Title: Cc2d2a (Coiled-coil and C2 domain containing 2A), Rattus norvegicus

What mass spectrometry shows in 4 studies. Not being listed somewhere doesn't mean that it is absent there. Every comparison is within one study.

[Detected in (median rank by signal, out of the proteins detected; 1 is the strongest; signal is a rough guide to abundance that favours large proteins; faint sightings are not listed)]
* neurointermediate lobe of pituitary [#4200 of 7300 (2 studies, 4000 to 4500)]
* INS-1E cells [#6300 of 10000 (1 study)]

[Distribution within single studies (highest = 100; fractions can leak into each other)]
* fractions of INS-1E cells: nucleus 100, membranes 29, whole 18

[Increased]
* NHE6 knockout vs wild type, in hippocampus of 8.5-month-old male rats: 1.4× (n=7)

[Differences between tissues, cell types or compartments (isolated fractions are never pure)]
* nucleus vs total lysate, in Rattus norvegicus INS-1E cells: 5× higher (n=3)